Bos taurus P62803 (Histone H4)

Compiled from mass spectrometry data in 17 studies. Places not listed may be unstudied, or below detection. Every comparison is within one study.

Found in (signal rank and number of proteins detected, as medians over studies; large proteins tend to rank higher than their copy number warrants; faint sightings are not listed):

  soft palate epithelial cells (Bos taurus with Foot-and-mouth disease virus) | no. 1 of 2400 (1 study)
  cumulus cells | no. 1 of 2100 (1 study)
  anterior pituitary | no. 4 of 3800 (1 study)
  testis | no. 17 of 4400 (1 study)
  granulosa cells | no. 70 of 4100 (1 study)
  long bone | no. 28 of 90 (1 study)
  rumen epithelium | no. 180 of 3000 (1 study)
  cerebral cortex | no. 160 of 1200 (1 study)
  milk | no. 79 of 160 (1 study)
  blood serum | no. 180 of 400 (1 study)
  oocytes | no. 380 of 840 (1 study)
  kidney | no. 1000 of 5200 (1 study)
  skeletal muscle | no. 600 of 940 (1 study)

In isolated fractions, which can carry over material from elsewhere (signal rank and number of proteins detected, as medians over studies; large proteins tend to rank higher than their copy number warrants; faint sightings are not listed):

  bone, guanidine HCl extract | no. 18 of 620 (1 study)
  bone, hydroxylamine extract | no. 24 of 410 (1 study)
  bone, hydroxylamine extract of residue | no. 29 of 290 (1 study)
  BL20 cells, extracellular vesicles (Bos taurus with Theileria annulata) | no. 98 of 810 (1 study)
  fetal bovine serum, small extracellular vesicles | no. 140 of 800 (1 study)
  uterine fluid, extracellular vesicles | no. 310 of 2100 (1 study)

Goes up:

  5 days of high-intensity feed restriction vs before restriction [skimmed milk of mid-lactation Holstein cows]: 1.9x (n=8)

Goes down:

  heat inactivation after EV depletion vs no heat inactivation [small extracellular vesicles isolated by ultracentrifugation from foetal bovine serum]: 4x (n=3)